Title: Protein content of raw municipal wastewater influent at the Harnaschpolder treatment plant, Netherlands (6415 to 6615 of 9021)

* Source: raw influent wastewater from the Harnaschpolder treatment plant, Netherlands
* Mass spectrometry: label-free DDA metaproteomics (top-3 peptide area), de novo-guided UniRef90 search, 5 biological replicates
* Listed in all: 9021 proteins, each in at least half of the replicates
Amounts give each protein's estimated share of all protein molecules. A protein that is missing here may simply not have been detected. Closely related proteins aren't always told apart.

6415. N8TYI6 (Electron transfer flavoprotein subunit beta); 7.8 ppm
6416. A0A5C2G5V7 (IGL c1753_light_IGKV3-20_IGKJ3) from Homo sapiens; 7.8 ppm
6417. UniRef100_UPI002F3FEF2A (DNA-directed RNA polymerase subunit beta'); 7.8 ppm, found in 4 of 5
6418. UniRef90_UPI002FCA5F63 (glycerol kinase GlpK); 7.8 ppm, found in 4 of 5
6419. A0A145X4L3 (Large ribosomal subunit protein bL21); 7.8 ppm
6420. rpsC (Small ribosomal subunit protein uS3) from Lactovum miscens; 7.8 ppm
6421. A0A0E0NED3 (Cupin type-1 domain-containing protein) from Oryza rufipogon; 7.8 ppm
6422. A0AA37JAV4 (SusC/RagA family TonB-linked outer membrane protein); 7.8 ppm
6423. A0A2T4TDI5 (Enolase); 7.8 ppm
6424. J2W1J6 (Argininosuccinate synthase); 7.8 ppm, found in 4 of 5
6425. A0A8E0R102 (Pyruvate:ferredoxin (Flavodoxin) oxidoreductase); 7.8 ppm
6426. fusA (Elongation factor G) from Streptococcus anginosus; 7.8 ppm
6427. XDH/XO (Xanthine dehydrogenase/oxidase) from Syncerus caffer; 7.8 ppm, found in 3 of 5
6428. A0A7C3RDI0 (Small ribosomal subunit protein uS13); 7.8 ppm
6429. A0A1C5Y9S8 (Flagellin); 7.8 ppm
6430. rplD (Large ribosomal subunit protein uL4) from Psychrobacter arcticus; 7.8 ppm
6431. A0A9D9LHH1 (Phosphoserine aminotransferase); 7.7 ppm
6432. UniRef90_UPI002BAE2B66 (amino acid--tRNA ligase-related protein); 7.7 ppm
6433. A9J31_01950 (DEAD/DEAH box helicase) from Acinetobacter gandensis; 7.7 ppm
6434. UniRef90_UPI0007E2ED70 (chaperonin GroEL); 7.7 ppm
6435. H0I39_11465 (Catalase) from Ottowia beijingensis; 7.7 ppm
6436. AACT_0215 (Cysteine hydrolase) from Arcobacter acticola; 7.7 ppm
6437. UniRef90_UPI001E4E5240 (flagellin); 7.7 ppm
6438. UniRef90_UPI0011239541 (outer membrane protein Omp38); 7.7 ppm
6439. Bacsa_0016 (NifU-related domain containing protein) from Phocaeicola salanitronis; 7.7 ppm
6440. BN938_2060 (SusC) from Mucinivorans hirudinis; 7.7 ppm
6441. A0A5C2GF77 (IGH + IGL c539_heavy_IGHV5-51_IGHD4-17_IGHJ3) from Homo sapiens; 7.7 ppm
6442. A0A7S5C3C7 (IGH c2344_heavy_IGHV5-51_IGHD4-23_IGHJ5) from Homo sapiens; 7.7 ppm
6443. A0A7S5C0D5 (IGH c1572_heavy_IGHV5-51_IGHD3-22_IGHJ4) from Homo sapiens; 7.7 ppm
6444. A0A5C2GSV1 (IG c1774_heavy_IGHV5-51_IGHD3-22_IGHJ3) from Homo sapiens; 7.7 ppm
6445. A0A255TEM8 (Orotate phosphoribosyltransferase); 7.7 ppm
6446. A0A1Q9J2G5 (Fucose isomerase); 7.7 ppm
6447. A0A966GY29 (Sec-dependent nitrous-oxide reductase); 7.7 ppm, found in 4 of 5
6448. A0A9E0K2I7 (Chaperone protein DnaK); 7.7 ppm
6449. FYJ72_04565 (Lipocalin-like domain-containing protein) from Segatella copri; 7.7 ppm
6450. A0A357WW16 (Pyruvate kinase); 7.6 ppm
6451. UniRef90_UPI00057D78B0 (flagellin); 7.6 ppm
6452. COL1A2 (Collagen type I alpha 2 chain) from Capra hircus; 7.6 ppm
6453. lpxC (Multifunctional fusion protein) from Tannerella sp. oral taxon BU063 isolate Cell 1/3; 7.6 ppm
6454. A0A2N8NGD0 (3-hydroxyacyl-[acyl-carrier-protein] dehydratase); 7.6 ppm
6455. rplC (Large ribosomal subunit protein uL3) from Brachymonas denitrificans; 7.6 ppm
6456. rplC (Large ribosomal subunit protein uL3) from Ottowia oryzae; 7.6 ppm
6457. adhE_1 (Aldehyde-alcohol dehydrogenase) from Ruminococcus bromii; 7.6 ppm
6458. VEHSUH05_02120 (SLH domain-containing protein) from Veillonella denticariosi; 7.6 ppm
6459. UniRef90_UPI0016657B9E (TonB-dependent receptor plug domain-containing protein); 7.6 ppm
6460. A0A963LH80 (Polyribonucleotide nucleotidyltransferase); 7.6 ppm
6461. Tpal_595 (Solute-binding protein family 5 domain-containing protein) from Trichococcus palustris; 7.6 ppm
6462. pflB (Formate acetyltransferase) from [Ruminococcus] lactaris; 7.6 ppm
6463. A0A1F8W4C1 (Alkyl hydroperoxide reductase subunit F); 7.6 ppm
6464. A0A5C9CZ40 (Alkyl hydroperoxide reductase subunit F); 7.6 ppm
6465. VITFI_CDS0313 (Alkyl hydroperoxide reductase protein F) from Vitreoscilla filiformis; 7.6 ppm
6466. CAP51_09745 (Alkyl hydroperoxide reductase subunit F) from Acinetobacter populi; 7.6 ppm
6467. BJI46_14515 (Alkyl hydroperoxide reductase subunit F) from Acinetobacter qingfengensis; 7.6 ppm
6468. UniRef90_UPI00125EC9F8 (alkyl hydroperoxide reductase subunit F); 7.6 ppm
6469. UniRef90_UPI00190D01A9 (alkyl hydroperoxide reductase subunit F); 7.6 ppm
6470. UniRef90_UPI001ABC8FDE (alkyl hydroperoxide reductase subunit F); 7.6 ppm
6471. UniRef90_UPI00236157A0 (alkyl hydroperoxide reductase subunit F); 7.6 ppm
6472. UniRef90_UPI0028EA1D07 (alkyl hydroperoxide reductase subunit F); 7.6 ppm
6473. UniRef90_UPI00148F42A9 (FAD-dependent oxidoreductase); 7.6 ppm
6474. SAMN02982919_01336 (Alkyl hydroperoxide reductase subunit F) from Giesbergeria anulus; 7.6 ppm
6475. A0AA44MME2 (Alkyl hydroperoxide reductase subunit F); 7.6 ppm
6476. UniRef90_UPI0025759B86 (FAD-dependent oxidoreductase); 7.6 ppm
6477. A0A031LVY1 (NADH dehydrogenase); 7.6 ppm
6478. UniRef90_UPI00258A919A (FAD-dependent oxidoreductase); 7.6 ppm
6479. UniRef90_UPI0021CD2D30 (FAD-dependent oxidoreductase); 7.6 ppm
6480. UniRef90_UPI00057D7DC4 (alkyl hydroperoxide reductase subunit F); 7.6 ppm
6481. UniRef90_UPI000447D415 (alkyl hydroperoxide reductase subunit F); 7.6 ppm
6482. ahpF_1 (Alkyl hydroperoxide reductase subunit F) from Acinetobacter johnsonii; 7.6 ppm
6483. ahpF (Alkyl hydroperoxide reductase subunit F) from Acinetobacter proteolyticus; 7.6 ppm
6484. A0A5C8CAB3 (Alkyl hydroperoxide reductase subunit F); 7.6 ppm
6485. UniRef90_UPI002730D25D (alkyl hydroperoxide reductase subunit F); 7.6 ppm
6486. SAMN02746066_00496 (Formate acetyltransferase) from Anaerosporobacter mobilis; 7.6 ppm
6487. acnB (Aconitate hydratase B) from Laribacter hongkongensis; 7.6 ppm, found in 4 of 5
6488. fbaA (Fructose-bisphosphate aldolase) from Candidatus Hoaglandella endobia; 7.6 ppm
6489. A0A7L8V546 (Nitrogen fixation protein NifU); 7.6 ppm
6490. UniRef100_UPI000E929B56 (type I glyceraldehyde-3-phosphate dehydrogenase); 7.6 ppm
6491. gap-2 (Glyceraldehyde-3-phosphate dehydrogenase) from Aeromonas caviae; 7.6 ppm
6492. gap (Glyceraldehyde-3-phosphate dehydrogenase) from Aeromonas taiwanensis; 7.6 ppm
6493. UniRef100_UPI002B24DEFC (type I glyceraldehyde-3-phosphate dehydrogenase); 7.6 ppm
6494. UniRef100_UPI0005C2301D (type I glyceraldehyde-3-phosphate dehydrogenase); 7.6 ppm
6495. LOC116236214 (Uncharacterized protein) from Phasianus colchicus; 7.6 ppm
6496. KIW84_055578 (Cupin type-1 domain-containing protein) from Pisum sativum; 7.6 ppm
6497. A0A357ARR9 (Elongation factor Tu); 7.6 ppm
6498. SAMN05216214_10328 (Acyl-CoA dehydrogenase) from Atopomonas hussainii; 7.6 ppm
6499. UniRef90_UPI001EF17314 (TonB-dependent receptor); 7.6 ppm, found in 3 of 5
6500. A0A1I4DPE4 (Molecular chaperone HtpG); 7.6 ppm
6501. FP2_27550 (Uncharacterized protein) from Faecalibacterium prausnitzii; 7.5 ppm
6502. UniRef100_UPI0005017EC4 (phosphoenolpyruvate carboxykinase (ATP)); 7.5 ppm
6503. A0A1C5LDN3 (L-fucose mutarotase); 7.5 ppm
6504. rplO (Large ribosomal subunit protein uL15) from Parabacteroides chartae; 7.5 ppm
6505. A0A2I3RIT4 (trypsin) from Pan troglodytes; 7.5 ppm, found in 4 of 5
6506. acnB (Aconitate hydratase B) from Psychrobacter arcticus; 7.5 ppm
6507. SAMN05216375_11841 (Adenylosuccinate lyase) from Trichococcus ilyis; 7.5 ppm
6508. V9HH24 (UvrABC system protein A); 7.5 ppm
6509. UniRef90_UPI002557EDED (molecular chaperone DnaK); 7.5 ppm
6510. DW028_04110 (Fucose isomerase) from Agathobacter rectalis; 7.5 ppm
6511. tuf (Elongation factor Tu) from Clostridium fermenticellae; 7.5 ppm
6512. IMA1 (Alpha-amylase inhibitor 0.28) from Triticum aestivum; 7.5 ppm
6513. G2IET8 (S-adenosylmethionine synthase); 7.5 ppm
6514. groL (Chaperonin GroEL) from Borborobacter arsenicus; 7.5 ppm
6515. gapA (Glyceraldehyde-3-phosphate dehydrogenase) from Thauera terpenica; 7.5 ppm
6516. BRADI_2g37860v3 (Cupin type-1 domain-containing protein) from Brachypodium distachyon; 7.5 ppm
6517. rpoB (DNA-directed RNA polymerase subunit beta) from Atopomonas hussainii; 7.5 ppm
6518. A0A316TBC5 (Triosephosphate isomerase); 7.5 ppm
6519. A0A264Y530 (Pyrophosphate--fructose 6-phosphate 1-phosphotransferase); 7.5 ppm
6520. A0AA51HAA3 (Glutamate dehydrogenase); 7.5 ppm, found in 4 of 5
6521. UniRef90_UPI001CE14F47 (YadA-like family protein); 7.5 ppm
6522. PREVCOP_06090 (SusD family protein) from Segatella copri; 7.4 ppm
6523. cspE (Cold shock-like protein CspE) from Faucicola osloensis; 7.4 ppm
6524. F7D97_03570 (PQQ-binding-like beta-propeller repeat protein) from Segatella copri; 7.4 ppm
6525. pflB (Formate acetyltransferase) from Wujia chipingensis; 7.4 ppm
6526. xylA (Xylose isomerase) from Bifidobacterium adolescentis; 7.4 ppm
6527. A0A443XGU6 (pullulanase); 7.4 ppm
6528. CELA3B (Peptidase S1 domain-containing protein) from Gallus gallus; 7.4 ppm
6529. rpsH (Small ribosomal subunit protein uS8) from Faucicola osloensis; 7.4 ppm
6530. odhB (Dihydrolipoyllysine-residue succinyltransferase component of 2-oxoglutarate dehydrogenase complex) from Azoarcus sp.; 7.4 ppm
6531. odhB (Dihydrolipoyllysine-residue succinyltransferase component of 2-oxoglutarate dehydrogenase complex) from Zoogloea oleivorans; 7.4 ppm
6532. cyoA (Ubiquinol oxidase subunit 2) from Acinetobacter terrae; 7.4 ppm
6533. UniRef90_UPI001C0B9BD7 (acetyl-CoA C-acetyltransferase); 7.4 ppm
6534. A0A2N0USE4 (Aldehyde-alcohol dehydrogenase); 7.4 ppm
6535. UniRef90_UPI00191A914E (YadA-like family protein); 7.4 ppm
6536. A0A522M8E5 (Elongation factor G); 7.4 ppm
6537. rpsA (Small ribosomal subunit protein bS1) from Klebsiella michiganensis; 7.4 ppm
6538. mdeA_1 (Methionine gamma-lyase) from Blautia obeum; 7.4 ppm
6539. HMPREF1202_02706 (Alcohol dehydrogenase iron-type/glycerol dehydrogenase GldA domain-containing protein) from [Ruminococcus] lactaris; 7.4 ppm
6540. A0A2N4XTG7 (Chaperonin GroEL); 7.4 ppm
6541. A0A7Y4QZU4 (TonB-dependent receptor plug domain-containing protein); 7.4 ppm
6542. UniRef90_UPI001CBCE9BB (electron transfer flavoprotein subunit alpha/FixB family protein); 7.4 ppm
6543. atpA (ATP synthase subunit alpha) from Marnyiella aurantia; 7.3 ppm
6544. A0A0U5ML58 (Pyruvate phosphate dikinase); 7.3 ppm
6545. rplE (Large ribosomal subunit protein uL5) from Elizabethkingia meningoseptica; 7.3 ppm
6546. NCTC10465_00574 (Uncharacterized protein conserved in bacteria) from Faucicola osloensis; 7.3 ppm
6547. rplF (50S ribosomal protein L6) from Arcobacter suis; 7.3 ppm
6548. A0A401I0H6 (Flagellin); 7.3 ppm
6549. UniRef90_UPI00263D02F2 (major outer membrane protein); 7.3 ppm
6550. UniRef90_UPI002626E4C7 (Dps family protein); 7.3 ppm
6551. UniRef90_UPI001F4441D0 (acryloyl-CoA reductase electron transfer subunit gamma); 7.3 ppm
6552. UniRef90_UPI002D7EFAA1 (acryloyl-CoA reductase electron transfer subunit gamma); 7.3 ppm
6553. A0A1C5XHN6 (Electron transfer flavoprotein small subunit); 7.3 ppm
6554. DXA63_13080 (PorT family protein) from Segatella copri; 7.3 ppm
6555. FYJ72_04720 (PorT family protein) from Segatella copri; 7.3 ppm
6556. R5FW80 (Elongation factor Tu); 7.3 ppm
6557. rplS (Large ribosomal subunit protein bL19) from Pseudomonas entomophila; 7.3 ppm
6558. UniRef90_UPI000C7E4287 (NADH peroxidase); 7.3 ppm, found in 3 of 5
6559. rpsP (Small ribosomal subunit protein bS16) from Paracoccus halophilus; 7.3 ppm
6560. UniRef90_UPI0021E01162 (30S ribosomal protein S16); 7.3 ppm
6561. rpsP (Small ribosomal subunit protein bS16) from Albidovulum denitrificans; 7.3 ppm
6562. UniRef100_UPI00082690B6 (type I glutamate--ammonia ligase); 7.3 ppm
6563. uvrA (UvrABC system protein A) from Clostridium isatidis; 7.3 ppm
6564. groEL (60 kD chaperonin (Cpn60)) from Arcobacter suis; 7.3 ppm
6565. groEL (Chaperonin GroEL) from Bifidobacterium adolescentis; 7.3 ppm
6566. UniRef90_UPI0025CD5111 (chaperonin GroEL); 7.2 ppm, found in 4 of 5
6567. Os12g0269200 (Prolamin PPROL 17D) from Oryza sativa; 7.2 ppm
6568. UniRef90_UPI00073BD3D1 (porin); 7.2 ppm, found in 4 of 5
6569. A0AAE7YKG3 (Outer membrane protein N); 7.2 ppm, found in 4 of 5
6570. ALB (Albumin) from Coturnix japonica; 7.2 ppm
6571. UniRef90_UPI0027318E5F (porin); 7.2 ppm
6572. F960_03136 (CSD domain-containing protein) from Acinetobacter gerneri; 7.2 ppm
6573. SAMN04488505_11160 (Nitrous oxide reductase apoprotein) from Chitinophaga rupis; 7.2 ppm
6574. UniRef90_UPI0010C934DF (Immunoglobulin gamma-4 heavy chain); 7.2 ppm, found in 4 of 5
6575. A0A1C5L4G9 (Elongation factor G); 7.2 ppm
6576. A0A348Y7W0 (Outer membrane protein beta-barrel domain-containing protein); 7.2 ppm
6577. UniRef90_UPI0018A0D86F (flagellin); 7.2 ppm, found in 4 of 5
6578. R6M7D1 (Elongation factor Tu); 7.2 ppm, found in 4 of 5
6579. A0A9E9B3E5 (DNA protection during starvation protein); 7.2 ppm
6580. A0A940EXJ2 (TRAP transporter substrate-binding protein DctP); 7.2 ppm
6581. A0A7L8SJW8 (TRAP transporter substrate-binding protein DctP); 7.2 ppm
6582. A0A973B5S7 (ABC transporter substrate-binding protein); 7.2 ppm
6583. A0A0Q4YB34 (ABC transporter substrate-binding protein); 7.2 ppm
6584. B4DW52 (Actin cytoplasmic 2) from Homo sapiens; 7.1 ppm
6585. A0A3D3FEN3 (Acetyl-CoA acetyltransferase); 7.1 ppm
6586. B7P073 (Pis v 2.0101 allergen11S globulin precusor) from Pistacia vera; 7.1 ppm
6587. bfr (Bacterioferritin) from Crenobacter intestini; 7.1 ppm, found in 4 of 5
6588. UniRef90_UPI0025AAF437 (bacterioferritin); 7.1 ppm, found in 4 of 5
6589. UniRef90_UPI00146A3ABC (ABC transporter substrate-binding protein); 7.1 ppm
6590. UniRef90_UPI001917AF2E (ABC transporter substrate-binding protein); 7.1 ppm
6591. A0A9Q4I7K9 (GTP-binding protein); 7.1 ppm
6592. rpoC (DNA-directed RNA polymerase subunit beta') from Haematobacter massiliensis; 7.1 ppm
6593. A0A353E8J8 (RagB/SusD family nutrient uptake outer membrane protein); 7.1 ppm
6594. A0A7X6YPS8 (Small ribosomal subunit protein uS7); 7 ppm
6595. A0A2D5P6D2 (Thioredoxin); 7 ppm
6596. HMPREF1202_01593 (WW domain-containing protein) from [Ruminococcus] lactaris; 7 ppm
6597. dnaK (Chaperone protein DnaK) from Comamonas denitrificans; 7 ppm
6598. UniRef100_UPI00100A56A1 (Fe/S-dependent 2-methylisocitrate dehydratase AcnD); 7 ppm
6599. UniRef100_UPI0021B3BCD1 (Fe/S-dependent 2-methylisocitrate dehydratase AcnD); 7 ppm
6600. UniRef90_UPI0003804267 (bifunctional acetaldehyde-CoA/alcohol dehydrogenase); 7 ppm
6601. R6Y9T6 (inositol-3-phosphate synthase); 7 ppm
6602. R5ANA2 (inositol-3-phosphate synthase); 7 ppm
6603. UniRef90_UPI000FD259F4 (hypothetical protein); 7 ppm
6604. Q910C5 (Myosin-7) from Gallus gallus; 7 ppm, found in 4 of 5
6605. UniRef90_UPI0025C11A83 (oleate hydratase); 7 ppm
6606. UniRef90_UPI00193326AD (hypothetical protein); 7 ppm
6607. SAMN05444373_10604 (Aldehyde-alcohol dehydrogenase) from Thermoclostridium caenicola; 7 ppm
6608. R5IR38 (Cobalamin biosynthesis protein CobW); 7 ppm, found in 4 of 5
6609. TRITD_5Av1G217150 (Cupin type-1 domain-containing protein) from Triticum turgidum; 7 ppm
6610. gap (Glyceraldehyde-3-phosphate dehydrogenase) from Roseburia intestinalis; 7 ppm
6611. adh (Aldehyde-alcohol dehydrogenase) from Streptococcus urinalis; 7 ppm, found in 3 of 5
6612. UniRef90_UPI001EEF2316 (phosphoenolpyruvate-utilizing N-terminal domain-containing protein); 7 ppm
6613. A0A6L9EW01 (Large ribosomal subunit protein uL1); 6.9 ppm, found in 4 of 5
6614. PMO01_27735 (YfdX protein) from Pseudomonas moraviensis; 6.9 ppm, found in 4 of 5
6615. A0A1C5SJV4 (Sorbitol dehydrogenase); 6.9 ppm